## Rattus norvegicus Pituitary homeobox 2 (Pitx2)

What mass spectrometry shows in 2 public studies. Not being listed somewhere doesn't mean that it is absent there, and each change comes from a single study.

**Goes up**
- 3 days of differentiation vs undifferentiated myoblasts — membrane-enriched fraction of rat L6 myoblast cell line differentiated into myotubes — 1.5-fold (n=3)
- 7-day myotubes vs undifferentiated myoblasts — membrane-enriched fraction of rat L6 myoblast cell line differentiated into myotubes — 1.8-fold (n=3)

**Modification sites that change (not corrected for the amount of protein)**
- S63 phosphorylation (Q9R0W1): hyperosmotic stress vs untreated — differentiated rat L6 myotubes — 1.5-fold lower (n=3)
- S64 phosphorylation (Q9R0W1): hyperosmotic stress vs untreated — differentiated rat L6 myotubes — 1.5-fold lower (n=3)
- T62 phosphorylation (Q9R0W1): hyperosmotic stress vs untreated — differentiated rat L6 myotubes — 1.5-fold lower (n=3)